Title: SM 33:2;O2

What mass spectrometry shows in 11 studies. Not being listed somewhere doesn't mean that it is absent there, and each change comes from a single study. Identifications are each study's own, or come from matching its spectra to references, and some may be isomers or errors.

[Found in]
blood plasma (Homo sapiens)	2 studies
subcutaneous adipose tissue (Homo sapiens)	1 study
visceral adipose tissue (Homo sapiens)	1 study
22Rv1 cells (Homo sapiens)	1 study
aortic valve (Homo sapiens)	1 study
MIA PaCa-2 cells (Homo sapiens)	1 study
blood (Homo sapiens)	1 study
blood plasma (Mus musculus)	1 study
lung (Mus musculus)	1 study
bone marrow-derived macrophages (Mus musculus)	1 study
blood serum (Rattus norvegicus)	1 study

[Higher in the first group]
tricuspid aortic valve tissue from female patients with fibro-calcific aortic valve disease | fibrotic vs mildly diseased section | 3.2x (n=6)
tricuspid aortic valve tissue from female patients with fibro-calcific aortic valve disease | calcific vs mildly diseased section | 4.1x (n=6)
tricuspid aortic valve tissue from male patients with fibro-calcific aortic valve disease | calcific vs mildly diseased section | 2.1x (n=8)
bicuspid aortic valve tissue from female patients with fibro-calcific aortic valve disease | calcific vs mildly diseased section | 4.3x (n=4)
bicuspid aortic valve tissue from male patients with fibro-calcific aortic valve disease | calcific vs mildly diseased section | 2.6x (n=4)

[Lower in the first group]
bone marrow-derived macrophages from mice | LPS plus IFNγ vs untreated | 2.3x (n=4)